== MAPK1 (Mitogen-activated protein kinase) in Equus caballus ==

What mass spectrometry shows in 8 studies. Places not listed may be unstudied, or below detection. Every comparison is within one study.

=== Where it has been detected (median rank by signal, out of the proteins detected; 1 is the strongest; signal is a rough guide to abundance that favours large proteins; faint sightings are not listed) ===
  myofibroblasts: #480 of 3200 (1 study)
  endometrium: #520 of 2000 (1 study)
  left atrium: #740 of 3100 (3 studies, 540 to 1300)
  synovial fluid: #400 of 670 (1 study)
  right atrium: #1000 of 3900 (2 studies, 550 to 1400)
  left ventricle: #1100 of 3600 (2 studies, 620 to 1600)
  right ventricle: #1400 of 4600 (1 study)
  deep digital flexor tendon: #1800 of 3900 (1 study)
  common digital extensor tendon: #1900 of 3800 (1 study)
  articular cartilage: #1700 of 3000 (1 study)
  superficial digital flexor tendon: #2300 of 4600 (1 study)